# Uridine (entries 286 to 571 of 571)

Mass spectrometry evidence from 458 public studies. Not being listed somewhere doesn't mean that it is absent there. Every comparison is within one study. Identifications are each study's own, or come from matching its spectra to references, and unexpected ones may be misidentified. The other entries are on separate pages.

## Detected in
- cecum (Mus musculus with Escherichia coli): 1 study
- hematopoietic stem and progenitor cells (Mus musculus): 1 study
- tumor-infiltrating neutrophils (Mus musculus): 1 study
- AML12 cells (Mus musculus): 1 study
- cecum (Mus musculus with microbial community): 1 study
- intestinal epithelial cells (Mus musculus): 1 study
- Fh1fl/fl cells (Mus musculus): 1 study
- Fh1-/- cells (Mus musculus): 1 study
- kidney epithelial cells (Mus musculus): 1 study
- subcutaneous adipose tissue (Mus musculus): 1 study
- mesenchymal stem cells (Mus musculus): 1 study
- spleen B cells (Mus musculus): 1 study
- lung airways (Mus musculus): 1 study
- tumor-associated myeloid cells (Mus musculus): 1 study
- cecal contents (Mus musculus with Eggerthella lenta): 1 study
- large intestine contents (Mus musculus): 1 study
- large intestine contents (Mus musculus with Eggerthella lenta): 1 study
- small intestine contents (Mus musculus with Eggerthella lenta): 1 study
- choroid plexus (Mus musculus): 1 study
- dorsal root ganglion (Mus musculus): 1 study
- KPC FC1245 cells (Mus musculus): 1 study
- Panc02 cells (Mus musculus): 1 study
- cultured kidney cells (Mus musculus): 1 study
- HY19636 cells (Mus musculus): 1 study
- small intestine (Mus musculus): 1 study
- embryonic liver (Mus musculus): 1 study
- embryonic cerebrospinal fluid (Mus musculus): 1 study
- colon mucosa (Mus musculus): 1 study
- extraocular muscle (Mus musculus): 1 study
- bladder (Mus musculus): 1 study
- pancreas (Mus musculus): 1 study
- thymus (Mus musculus): 1 study
- tongue (Mus musculus): 1 study
- microglia (Mus musculus): 1 study
- stomach contents (Mus musculus): 1 study
- proximal small intestine contents (Mus musculus): 1 study
- mid small intestine contents (Mus musculus): 1 study
- distal small intestine contents (Mus musculus): 1 study
- white adipose tissue (Mus musculus): 1 study
- amygdala (Mus musculus): 1 study
- bronchoalveolar lavage fluid (Mus musculus): 1 study
- extensor digitorum longus muscle (Mus musculus): 1 study
- soleus muscle (Mus musculus): 1 study
- HY15549 cells (Mus musculus): 1 study
- CD4+ T cells (Mus musculus): 1 study
- astrocytes (Mus musculus): 1 study
- portal vein plasma (Mus musculus): 1 study
- small cell lung cancer cells (Mus musculus): 1 study
- skeletal muscle (Oryctolagus cuniculus): 1 study
- leaf (Oryza sativa): 1 study
- rumen fluid (Ovis aries): 1 study
- leaf (Panicum maximum): 1 study
- edible part (Phaseolus vulgaris): 1 study
- fruit (Phoenix dactylifera): 1 study
- cultured cells (Plasmodium falciparum): 1 study
- infected red blood cells (Plasmodium falciparum): 1 study
- cultured cells (Porphyromonas gingivalis): 1 study
- hypothalamus (Rattus norvegicus): 1 study
- duodenum (Rattus norvegicus): 1 study
- ileum (Rattus norvegicus): 1 study
- placenta (Rattus norvegicus): 1 study
- brain (Rattus norvegicus): 1 study
- amniotic fluid (Rattus norvegicus): 1 study
- esophageal epithelium (Rattus norvegicus): 1 study
- gastrocnemius muscle (Rattus norvegicus): 1 study
- kidney (Rattus norvegicus): 1 study
- brown adipose tissue (Rattus norvegicus): 1 study
- white adipose tissue (Rattus norvegicus): 1 study
- cerebrospinal fluid (Rattus norvegicus): 1 study
- cerebral cortex (Rattus norvegicus): 1 study
- right atrium (Rattus norvegicus): 1 study
- adult female worms (Schistosoma mansoni): 1 study
- edible part (Solanum lycopersicum): 1 study
- fruit (Solanum lycopersicum): 1 study
- edible part (Spinacia oleracea): 1 study
- cultured cells (Staphylococcus aureus): 1 study
- cultured cells (Streptococcus gordonii): 1 study
- cultured cells (Streptococcus oralis): 1 study
- blood plasma (Tamiasciurus hudsonicus): 1 study
- cultured cells (Thermococcus kodakarensis): 1 study
- cultured cells (Thermococcus sp. AM4): 1 study
- cultured cells (Toxoplasma gondii): 1 study
- tachyzoites (Toxoplasma gondii): 1 study
- flag leaf (Triticum aestivum): 1 study
- wine (Vitis vinifera): 1 study
- tadpole (Xenopus tropicalis): 1 study
- tail (Xenopus tropicalis): 1 study
- whole tadpole (Xenopus tropicalis): 1 study
- endosperm (Zea mays): 1 study
- kernel (Zea mays): 1 study
- gut (microbial community with Mus musculus): 1 study
- small intestine contents (microbial community with Mus musculus): 1 study
- cecal contents (microbial community with Mus musculus): 1 study
- stromatolite mat (microbial community): 1 study
- dental plaque (microbial community with Homo sapiens): 1 study
- cecal microbiota (microbial community): 1 study
- feces (microbial community with Mus musculus): 1 study
- open ocean surface seawater (microbial community): 1 study
- feces (microbial community with Canis lupus familiaris): 1 study
- seawater (microbial community): 1 study
- cultured cells (microbial community): 1 study
- lake water column (microbial community): 1 study
- oceanic water column (microbial community): 1 study

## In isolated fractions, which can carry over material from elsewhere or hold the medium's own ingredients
- cultured cells, culture medium (Escherichia coli): 2 studies
- culture medium (Mus musculus): 2 studies
- cultured cells, culture medium (Acutalibacter muris): 1 study
- cultured cells, culture medium (Akkermansia muciniphila): 1 study
- egg, polar extract (Apis mellifera): 1 study
- cultured cells, culture medium (Bacteroides caecimuris): 1 study
- cultured cells, culture medium (Bifidobacterium animalis): 1 study
- cultured cells, culture medium (Blautia coccoides): 1 study
- cultured cells, culture medium (Eggerthella lenta): 1 study
- cultured cells, ethyl acetate extract of culture broth (Escherichia coli): 1 study
- oral keratinocytes, culture medium (Homo sapiens): 1 study
- breast milk, fat fraction (Homo sapiens): 1 study
- breast milk, skim fraction (Homo sapiens): 1 study
- cardiac fibroblasts, culture medium (Homo sapiens): 1 study
- BT-474 cells, culture medium (Homo sapiens): 1 study
- culture medium (Homo sapiens): 1 study
- CAR-T cells, culture medium (Homo sapiens): 1 study
- erythrocyte culture medium, culture medium (Homo sapiens): 1 study
- erythrocyte culture medium, culture medium (Homo sapiens with Babesia divergens): 1 study
- lymphoblastoid cell lines, culture medium (Homo sapiens): 1 study
- cultured cells, culture medium (Muribaculum intestinale): 1 study
- heart interstitial fluid, interstitial fluid (Mus musculus): 1 study
- kidney interstitial fluid, interstitial fluid (Mus musculus): 1 study
- liver interstitial fluid, interstitial fluid (Mus musculus): 1 study
- lung interstitial fluid, interstitial fluid (Mus musculus): 1 study
- mesenchymal stem cells, cytosol (Mus musculus): 1 study
- mesenchymal stem cells, mitochondria (Mus musculus): 1 study
- brain, tissue homogenate supernatant (Mus musculus with Staphylococcus aureus): 1 study
- cultured cells, culture medium (Turicimonas muris): 1 study
- cultured cells, culture medium (Veillonella parvula): 1 study
- reactor water, culture medium (microbial community): 1 study

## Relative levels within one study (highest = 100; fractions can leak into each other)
- Mus musculus: kidney 100, heart 61, liver 44, lung 9
- Mus musculus: liver interstitial fluid interstitial fluid 100, heart interstitial fluid interstitial fluid 43, kidney interstitial fluid interstitial fluid 41, lung interstitial fluid interstitial fluid 7

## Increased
- isoflurane overdose vs cervical dislocation — serum of adult male C57BL/6J mice — 1.9-fold (n=7)
- diabetic vs healthy — serum of pet dogs — 2.4-fold (n=12)
- diabetic vs healthy, both fasted — serum of pet dogs — 1.6-fold (n=9)
- TgLC vs TgL mice after tamoxifen, both fed — serum of adult mice — 2.3-fold (n=4)
- fasted vs fed in TgL mice after tamoxifen — serum of adult mice — 2.6-fold (n=4)
- β-glucan training then LPS restimulation vs naive — bone marrow-derived macrophages from C57BL/6 mice, differentiated in culture with M-CSF — 2.1-fold (n=8)
- PTEN, TP53, CDKN2A and CDKN2B knockout vs wild type, both 1 month old — human iPSC-derived brain organoids — 1.6-fold (n=5)
- bleomycin (1 week) vs saline — bronchoalveolar lavage fluid of adult male C57BL/6 mice — 2.9-fold (n=6)
- bleomycin (2 weeks) vs saline — bronchoalveolar lavage fluid of adult male C57BL/6 mice — 2-fold (n=6)
- 1 uM Fasnall vs untreated — human BT-474 breast cancer cells (intracellular metabolites) — 1.5-fold (n=3)
- 40 uM Fasnall vs untreated — human BT-474 breast cancer cells (intracellular metabolites) — 5.6-fold (n=3)
- Th17 conditions vs no added cytokines, wild type — in vitro differentiated CD4+ T cells from wild-type C57BL/6 mice — 9.2-fold (n=3)
- serine-free vs serine-replete medium, in GOT1 knockout cells — activated CD8+ T cells from mouse spleen and lymph nodes, cultured in vitro — 1.6-fold (n=3)
- GOT1 knockout vs wild type, in serine-free medium — activated CD8+ T cells from mouse spleen and lymph nodes, cultured in vitro — 1.7-fold (n=3)
- G6pd knockout vs G6pd control — activated splenic naive CD8+ T cells from male C57BL/6J mice, cultured with anti-CD3, anti-CD28 and IL-2 for 24 h — 12-fold (n=3)
- vancomycin vs placebo, both on high-fat diet — cecal contents of 129S1/SvImJ mice — 2-fold (n=4)
- vancomycin vs placebo, both on high-fat diet — cecal contents of C57BL/6J mice — 5.7-fold (n=4)
- 30 h after C. difficile challenge vs before challenge — cecal content of cefoperazone-treated adult C57BL/6 mice — 12-fold (n=7)
- Bacteroides caecimuris culture vs uninoculated medium — culture supernatant of Bacteroides caecimuris grown anaerobically in modified BHI broth vs uninoculated modified BHI broth processed like culture supernatants — 1.8-fold (n=4)
- DSM 2243 culture vs uninoculated medium, both with 1 mM acetate at 50 h — culture supernatant of Eggerthella lenta in defined EDM1 medium — 85-fold (n=3)
- AB8n2 culture vs uninoculated medium, both with 1 mM acetate at 50 h — culture supernatant of Eggerthella lenta in defined EDM1 medium — 130-fold (n=3)
- Valencia culture vs uninoculated medium, both with 1 mM acetate at 50 h — culture supernatant of Eggerthella lenta in defined EDM1 medium — 100-fold (n=3)
- DSM 2243 culture vs uninoculated medium, both with 10 mM acetate at 50 h — culture supernatant of Eggerthella lenta in defined EDM1 medium — quantified only in DSM 2243 10 mM (n=3); this study has 3 more such comparisons
- 4 h methionine removal vs 0 h (methionine-supplemented) — met6 knockout Saccharomyces cerevisiae CEN.PK cells — 66-fold (n=3)
- 15 h methionine removal vs 0 h (methionine-supplemented) — met6 knockout Saccharomyces cerevisiae CEN.PK cells — 94-fold (n=3)
- 2 h after SAM withdrawal vs 0 h — SAM1 SAM2 double-knockout Saccharomyces cerevisiae cells (CEN.PK) — 2.8-fold (n=3)
- 4 h after SAM withdrawal vs 0 h — SAM1 SAM2 double-knockout Saccharomyces cerevisiae cells (CEN.PK) — 28-fold (n=3)
- 6 h after SAM withdrawal vs 0 h — SAM1 SAM2 double-knockout Saccharomyces cerevisiae cells (CEN.PK) — 44-fold (n=3)
- 15 h after SAM withdrawal vs 0 h — SAM1 SAM2 double-knockout Saccharomyces cerevisiae cells (CEN.PK) — 24-fold (n=3)
- 5 nM rotenone vs vehicle (DMSO) — whole zebrafish embryos at 48 h post-fertilization — 5.8-fold (n=3)
- Babesia divergens infection vs uninfected — culture supernatant of human A+ erythrocyte cultures — 2.4-fold (n=5)
- week 2 vs week 1 after diagnosis — stool of people with primary Clostridioides difficile infection — 2.1-fold (n=46)
- week 4 vs week 1 after diagnosis — stool of people with primary Clostridioides difficile infection — 2.2-fold (n=36)
- high temperature vs control temperature, 7 days — flag leaves of stay-green bread wheat genotype — 2.2-fold (n=6)
- high temperature vs control temperature, 7 days — flag leaves of bread wheat cultivar Sonalika — 1.6-fold (n=6)
- day 7 vs day 3 post-infection — galea homogenate supernatant from C57BL/6J mice with S. aureus craniotomy infection — 3.4-fold (n=5)
- day 14 vs day 3 post-infection — galea homogenate supernatant from C57BL/6J mice with S. aureus craniotomy infection — 4-fold (n=5)
- 48 h fasting vs control — gastrocnemius muscle of 4-month-old male C57BL/6J mice — 1.8-fold (n=4)
- paclitaxel (24 h) vs untreated — human HCT-116 colorectal cancer cells — 2.9-fold (n=4)
- LPS (1 mg/kg, 18 h) vs sham control — hearts of aged (24-month-old) male C57BL/6J mice — 1.6-fold (n=5)
- CHCHD10 S59L/+ knock-in vs wild type — heart of symptomatic mice — 1.5-fold (n=12)
- 24-month-old vs 3-month-old — heart of male C57BL/6NCrl mice — 1.9-fold (n=7)
- ML162 (10 µM, 2 h) vs DMSO — human HT1080 cells — 3.6-fold (n=3)
- ML210 (10 µM, 2 h) vs DMSO — human HT1080 cells — 2.2-fold (n=3)
- RSL3 (10 µM, 2 h) vs DMSO — human HT1080 cells — 2.9-fold (n=3)
- DRP-104 vs untreated — HY19636 mouse pancreatic ductal adenocarcinoma cells — 1.8-fold (n=3)
- P. falciparum-infected vs uninfected red blood cells, both untreated — magnetically purified Plasmodium falciparum 3D7 trophozoite-infected human red blood cells vs uninfected human red blood cells — 21-fold (n=3, technical repeats)
- AZD0156 (10x IC50, 2.5 h) vs no drug — magnetically purified Plasmodium falciparum 3D7-infected red blood cells — 3.4-fold (n=3)
- cecal ligation and puncture sepsis (24 h) vs sham, both given 12C-serine — kidney of adult mice — 1.8-fold (n=4)
- olaparib-resistant (T320) vs drug-naive parental, both off drug — human Kuramochi ovarian cancer cells adapted to 320 uM olaparib vs human Kuramochi ovarian cancer cells, drug-naive parental — 9.6-fold (n=3)
- low-nutrient diet vs standard diet, in control larvae — whole wandering third-instar larvae of Drosophila melanogaster carrying daGAL4 driver only — 2.1-fold (n=5)
- ischemic cardiomyopathy vs donor, males — left ventricular myocardium of human hearts — 5.3-fold (n=7)
- dilated cardiomyopathy vs donor, males — left ventricular myocardium of human hearts — 3.7-fold (n=7)
- isoflurane overdose vs cervical dislocation — liver of adult male C57BL/6J mice — 1.7-fold (n=8)
- house dust mite sensitization vs saline, filtered air — microdissected lung airways of adult female BALB/c mice — 3.6-fold (n=8)
- hypoxia vs normoxia — mitochondrial fraction of mouse bone marrow mesenchymal stem cells, cultured — 2.3-fold (n=4)
- day 14 vs day 3 post-infection — periprosthetic tissue homogenate supernatant from C57BL/6J mice with S. aureus prosthetic joint infection — 1.9-fold (n=5)
- Tug1 knockdown vs pLKO control — differentiated mouse podocyte cell line cells — 3.1-fold (n=3)
- Babesia divergens infection vs uninfected — human A+ erythrocyte cultures (pellets) — 7.4-fold (n=3)
- I3IN002 vs DMSO — human SEM B-ALL leukemia cells — 3.9-fold (n=3)
- ginsenosides (0.25 mg/mL, 12 h) vs untreated — cultured human tumor cells — 1.6-fold (n=6)
- fasting for 4 hours vs fed ad libitum — whole Caenorhabditis elegans worms — 2.1-fold (n=3)

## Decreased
- 2 h after mixed meal vs fasting, first eating-schedule group — plasma of healthy adults in a crossover eating-schedule trial — 2.3-fold (n=14)
- 4 h after mixed meal vs fasting, first eating-schedule group — plasma of healthy adults in a crossover eating-schedule trial — 2.6-fold (n=14)
- 2 h after mixed meal vs fasting, second eating-schedule group — plasma of healthy adults in a crossover eating-schedule trial — 2-fold (n=15)
- 4 h after mixed meal vs fasting, second eating-schedule group — plasma of healthy adults in a crossover eating-schedule trial — 2.7-fold (n=15)
- septic shock vs ambulatory controls — plasma from adult humans — 3.5-fold (n=19)
- bacteremia without sepsis vs ambulatory controls — plasma from adult humans — 1.6-fold (n=18)
- cardiogenic shock vs ambulatory controls — plasma from adult humans — 2-fold (n=19)
- continuous isoflurane anesthesia vs cervical dislocation — serum of adult male C57BL/6J mice — 5.3-fold (n=7)
- ketamine anesthesia vs cervical dislocation — serum of adult male C57BL/6J mice — 2.3-fold (n=7)
- pentobarbital anesthesia vs cervical dislocation — serum of adult male C57BL/6J mice — 5.5-fold (n=7)
- conventional microbiota vs germ-free — serum of adult male Swiss Webster mice — 1.7-fold (n=3)
- 8% hypoxia for 2 days vs normoxia — serum of mice — 1.7-fold (n=8)
- cecal ligation and puncture vs sham surgery, both gavaged with 12C-serine — serum of adult mice after cecal ligation and puncture vs serum of adult mice after sham surgery — 4.5-fold (n=4)
- IL-4 (20 ng/ml, 16 h) vs untreated, in wild-type — bone marrow-derived macrophages from C57BL/6J mice — 9.7-fold (n=4)
- PTEN and TP53 knockout vs wild type, both 4 months old — human iPSC-derived brain organoids — 1.8-fold (n=5)
- GOT1 knockout vs wild type, activated for 24 h — OT-I CD8+ T cells from mouse spleen and lymph nodes, activated in culture with anti-CD3 and anti-CD28 — 3.3-fold (n=3)
- five-member bacterial community vs germ-free — cecal contents of adult male Swiss Webster mice — 2.5-fold (n=9)
- six-member bacterial community vs germ-free — cecal contents of adult male Swiss Webster mice — 2.2-fold (n=9)
- Bacteroides thetaiotaomicron mono-colonization vs germ-free — cecal contents of adult male Swiss Webster mice — 2.7-fold (n=4)
- Clostridium sporogenes mono-colonization vs germ-free — cecal contents of adult male Swiss Webster mice — 4.2-fold (n=4); this study has 2 more such comparisons
- simplified microbiota colonization vs germ-free — cecum content of 12-week-old mice — 2.1-fold (n=8)
- SPF microbiota colonization vs germ-free — cecum content of 12-week-old mice — 2.5-fold (n=7)
- 129S6 vs C57BL/6J — cecal contents of male 129S6 mice fed a high-fat diet vs cecal contents of male C57BL/6J mice fed a high-fat diet — 2.3-fold (n=6)
- fiber-rich vs fiber-free diet, both germ-free — cecal contents of germ-free BALB/c mice — 2.8-fold (n=4)
- 14SM colonization vs germ-free, both on fiber-free diet — cecal contents of BALB/c mice colonized with a 14-member synthetic human gut microbiota vs cecal contents of germ-free BALB/c mice — 2.6-fold (n=4)
- ampicillin vs vehicle, both with mock gavage — cecum tissue of 8-week-old female C57BL/6J mice — 2.2-fold (n=5)
- embryonic (E14.5) CSF vs adult female CSF, both frozen — frozen cerebrospinal fluid of CD-1 mice vs frozen cerebrospinal fluid of adult CD-1 mice — 1.9-fold (n=4)
- embryonic (E14.5) CSF vs adult male CSF, both frozen — frozen cerebrospinal fluid of CD-1 mice vs frozen cerebrospinal fluid of adult CD-1 mice — 2-fold (n=4)
- VISA mutant 2 vs parent strain MM66 — cells of Staphylococcus aureus hVISA strain MM66 — 1.6-fold (n=3)
- VISA mutant 3 vs parent strain MM66 — cells of Staphylococcus aureus hVISA strain MM66 — 2-fold (n=3)
- Clostridium innocuum culture vs uninoculated medium — culture supernatant of Clostridium innocuum grown anaerobically in modified BHI broth vs uninoculated modified BHI broth processed like culture supernatants — 1900-fold (n=4)
- Limosilactobacillus reuteri culture vs uninoculated medium — culture supernatant of Lactobacillus reuteri grown anaerobically in modified BHI broth vs uninoculated modified BHI broth processed like culture supernatants — 1400-fold (n=4)
- Enterococcus faecalis culture vs uninoculated medium — culture supernatant of Enterococcus faecalis grown anaerobically in modified BHI broth vs uninoculated modified BHI broth processed like culture supernatants — 240-fold (n=4)
- Bifidobacterium animalis culture vs uninoculated medium — culture supernatant of Bifidobacterium animalis grown anaerobically in modified BHI broth vs uninoculated modified BHI broth processed like culture supernatants — 4.5-fold (n=4); this study has 2 more such comparisons
- 20 mM phosphate vs low phosphate, both iron-replete, 6 h — Cryptococcus neoformans H99 cells grown in liquid culture — 1.5-fold (n=4)
- 20 mM phosphate vs low phosphate, both low-iron, 6 h — Cryptococcus neoformans H99 cells grown in liquid culture — 1.7-fold (n=4)
- medium after 30 h of activated T cell culture vs blank medium at 30 h — culture medium conditioned by activated mouse OT-I CD8+ T cells vs cell culture medium without cells, incubated for 30 h — 11-fold (n=3)
- medium after 48 h of activated T cell culture vs blank medium at 48 h — culture medium conditioned by activated mouse OT-I CD8+ T cells vs cell culture medium without cells, incubated for 48 h — 15-fold (n=3)
- 12 weeks of arginine or fluoride toothpaste vs baseline, caries-active — supragingival dental plaque from caries-active adults — 2-fold (n=10)
- pentobarbital anesthesia vs cervical dislocation — epididymal white adipose tissue of adult male C57BL/6J mice — 1.7-fold (n=8)
- Bacteroides acidifaciens colonization vs germ-free — feces of germ-free C57BL/6 mice — 1.8-fold (n=4)
- Clostridia consortium colonization vs germ-free — feces of germ-free C57BL/6 mice — 1.6-fold (n=4)
- Escherichia coli colonization vs germ-free — feces of germ-free C57BL/6 mice — 2.7-fold (n=3)
- six-member bacterial community vs germ-free — feces of adult male Swiss Webster mice — 2.2-fold (n=3)
- Bacteroides thetaiotaomicron mono-colonization vs germ-free — feces of adult male Swiss Webster mice — 3.8-fold (n=4)
- Clostridium sporogenes mono-colonization vs germ-free — feces of adult male Swiss Webster mice — 10-fold (n=4)
- conventional microbiota vs germ-free — feces of adult male Swiss Webster mice — 2.6-fold (n=3)
- Citrobacter portucalensis mono-colonization vs germ-free — feces of adult male Swiss Webster mice — 7.8-fold (n=8)
- ketogenic diet vs standard diet — feces of AOM/DSS-treated C57BL/6 mice with a humanized gut microbiome — 1.7-fold (n=8)
- high-cellulose purified diet vs low-fiber purified diet, both with anti-PD-1 — feces of female C57BL/6J mice bearing subcutaneous tumors — 3.5-fold (n=6)
- Altered Schaedler Flora colonization vs germ-free — feces of adult C57BL/6 mice — 4.5-fold (n=7)
- specific-pathogen-free microbiota vs germ-free — feces of adult C57BL/6 mice — 1.8-fold (n=6)
- white-fleshed vs orange-fleshed cultivars — fruit flesh of loquat cultivars — 2.1-fold (n=7)
- MGB32 (24 h) vs untreated — human HCT-116 colorectal cancer cells — 1.6-fold (n=4)
- continuous isoflurane anesthesia vs cervical dislocation — heart of adult male C57BL/6J mice — 11-fold (n=8)
- ketamine anesthesia vs cervical dislocation — heart of adult male C57BL/6J mice — 3.2-fold (n=8)
- pentobarbital anesthesia vs cervical dislocation — heart of adult male C57BL/6J mice — 12-fold (n=8)
- BAY 2402234 vs DMSO, in empty-vector cells — human HOG oligodendroglioma cells expressing empty vector — 1.6-fold (n=8)
- BAY 2402234 vs DMSO, in IDH1 R132H cells — human HOG oligodendroglioma cells expressing IDH1 R132H — 1.6-fold (n=8)
- fragile X syndrome vs isogenic control — human iPSC-derived forebrain excitatory neurons after 4 weeks of maturation — 2.1-fold (n=3)
- FDX2 loss (doxycycline withdrawal for 5 days) vs FDX2 expressed (with doxycycline) — human JHOC5 ovarian cancer cells with doxycycline-inducible FDX2 knockout — 1.8-fold (n=4)
- 1000 nM methotrexate (24 h) vs vehicle — human K562 cells — 2.7-fold (n=10)
- Fh1 knockout vs Fh1 floxed, both with Cas9 only — Fh1 floxed mouse kidney epithelial cells expressing Cas9 — 2.1-fold (n=3)
- CDAHFD for 8 weeks vs standard chow diet — liver of adult male C57BL/6J mice — 2.1-fold (n=6)
- continuous isoflurane anesthesia vs cervical dislocation — liver of adult male C57BL/6J mice — 7.3-fold (n=8)
- ketamine anesthesia vs cervical dislocation — liver of adult male C57BL/6J mice — 2-fold (n=8)
- pentobarbital anesthesia vs cervical dislocation — liver of adult male C57BL/6J mice — 7.9-fold (n=8)
- acute 5% CCl4 vs olive oil control — liver of mice — 1.6-fold (n=6)
- ozone vs air, both on antibiotic water — lung tissue of adult male C57BL/6J mice — 1.5-fold (n=7)
- radioresistant vs parental cells — human MDA-MB-231 breast cancer cells — 2.7-fold (n=5)
- homocysteine medium (12 h) vs methionine medium — human MDA-MB-468 breast cancer cells — 1.9-fold (n=4)
- homocysteine medium (24 h) vs methionine medium — human MDA-MB-468 breast cancer cells — 2.4-fold (n=4)
- homocysteine medium (48 h) vs methionine medium — human MDA-MB-468 breast cancer cells — 4.3-fold (n=4)
- Cda knockdown (sgCda) vs non-targeting gRNA (sgNT) — mouse Panc02 pancreatic cancer cells with doxycycline-inducible CRISPR/Cas9 — 3.1-fold (n=4)
- Pgc1-alpha overexpression vs Tug1 knockdown alone — differentiated mouse podocyte cell line cells — 2.5-fold (n=3)
- idiopathic pulmonary arterial hypertension vs control — primary human pulmonary artery smooth muscle cells grown in culture — 3.3-fold (n=5)
- 25 min ischemia with 30 min reperfusion vs non-ischemic control — right atrial tissue of ex vivo Langendorff-perfused rat hearts — 1.9-fold (n=3)
- radiation plus nanoparticle therapy vs radiation alone — Gr1-positive tumor-associated myeloid cells isolated by magnetic beads from brain tumors of glioma-bearing mice — 2.5-fold (n=3)
- etoposide (3 h then 24 h release) vs untreated in PRDX1 knockout — human U2OS PRDX1 knockout cells — 1.7-fold (n=3)
- human IMPDH2 S160del overexpression vs uninjected — whole stage 41 Xenopus tropicalis tadpoles — 1.8-fold (n=5)
- human IMPDH2 S160del vs wild-type human IMPDH2 overexpression — whole stage 41 Xenopus tropicalis tadpoles — 1.7-fold (n=5)

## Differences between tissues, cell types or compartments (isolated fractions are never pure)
- cerebellum vs cerebral cortex, both 16 weeks old — Mus musculus — 1.7-fold higher (n=16)
- galea vs brain, day 3 post-infection — Mus musculus tissue homogenate supernatant — 16-fold lower (n=5)
- kidney vs liver — Mus musculus — 3.1-fold higher (n=3)
- liver vs heart — Mus musculus — 1.6-fold lower (n=8)
- liver vs heart interstitial fluid — Mus musculus interstitial fluid — 1.6-fold higher (n=8)
- lung vs heart — Mus musculus — 6.3-fold lower (n=7)
- lung vs heart interstitial fluid — Mus musculus interstitial fluid — 4.5-fold lower (n=8)